Saccharomyces cerevisiae RPS27A (Small ribosomal subunit protein eS27A)

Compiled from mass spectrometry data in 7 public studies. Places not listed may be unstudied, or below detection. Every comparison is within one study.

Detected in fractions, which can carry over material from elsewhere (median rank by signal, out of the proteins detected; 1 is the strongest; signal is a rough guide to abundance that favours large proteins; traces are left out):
- cultured cells, crude membranes — #270 of 3500 (1 study)
- cultured cells, chromatin — #520 of 4000 (1 study)

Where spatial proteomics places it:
- ribosome — yeast cells

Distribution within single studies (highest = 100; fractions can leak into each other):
- fractions of cultured cells: crude membranes 100, whole 57, ER membranes, Rtn1 immunoisolation 34, carbonate-washed membranes 9

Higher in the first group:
- chromatin fraction of alpha-factor G1-arrested Saccharomyces cerevisiae cells; Zeocin vs untreated, in wild-type cells: 1.6-fold (n=3)
- Saccharomyces cerevisiae cells grown on synthetic minimal glucose medium for 24 h; PMR1 deletion vs wild type: 1.4-fold (n=3)

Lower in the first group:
- Saccharomyces cerevisiae chemostat cultures at dilution rate 0.2 per hour; nitrogen limitation (C/N 30) vs carbon limitation: 1.6-fold (n=2)
- Saccharomyces cerevisiae chemostat cultures at dilution rate 0.2 per hour; nitrogen limitation (C/N 50) vs carbon limitation: 1.9-fold (n=2)

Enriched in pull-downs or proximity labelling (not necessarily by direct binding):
- TAP pull-downs from Saccharomyces cerevisiae BY4741 cells grown in YPD; Prp43-TAP pull-down vs untagged control pull-down: 12-fold (n=4)

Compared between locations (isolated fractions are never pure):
- Saccharomyces cerevisiae cells expressing Elo3 bait grown in SCD complete medium; Elo3-isolated ER membranes vs whole cell lysate: 5.3-fold lower (n=3)
- Saccharomyces cerevisiae cells expressing Rtn1 bait grown in SCD complete medium; Rtn1-isolated ER membranes vs whole cell lysate: 5.3-fold lower (n=3)